## NAPG (Gamma-soluble NSF attachment protein), Sus scrofa

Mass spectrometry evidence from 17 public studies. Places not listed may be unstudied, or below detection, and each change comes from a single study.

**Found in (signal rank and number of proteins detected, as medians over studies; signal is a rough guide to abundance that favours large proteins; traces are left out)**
- cerebral cortex: rank 500 of 4600 (1 study)
- caudate nucleus: rank 570 of 5100 (1 study)
- fermented sausage (Sus scrofa with Lactococcus lactis): rank 590 of 1900 (1 study)
- pancreatic ductal organoids: rank 1700 of 8300 (1 study)
- anterior pituitary cells: rank 1700 of 6400 (1 study)
- oocytes: rank 980 of 1700 (1 study)
- liver: rank 1800 of 5600 (1 study)
- skeletal muscle: rank 1300 of 3000 (1 study)
- lung: rank 1600 of 4600 (1 study)
- lung: rank 2100 of 6100 (1 study)
- endometrium: rank 2000 of 5100 (1 study)
- pancreas: rank 2400 of 6500 (2 studies, 1900 to 2900)
- heart left ventricle: rank 1800 of 3500 (1 study)
- longissimus dorsi muscle: rank 2200 of 5100 (1 study)
- distal colon: rank 1800 of 3200 (1 study)
- proximal colon: rank 2000 of 3500 (1 study)
- ileum: rank 2100 of 3300 (1 study)
- lung lower lobe: rank 2100 of 3200 (1 study)
- pituitary gland: rank 3100 of 6400 (1 study)

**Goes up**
- 6 months vs 0 months old, large-body Lijiang pigs — longissimus dorsi muscle of large-body Lijiang pigs — 2.1-fold (n=3)
- 6 months vs 0 months old, small-body Lijiang pigs — longissimus dorsi muscle of small-body Lijiang pigs — 1.7-fold (n=3)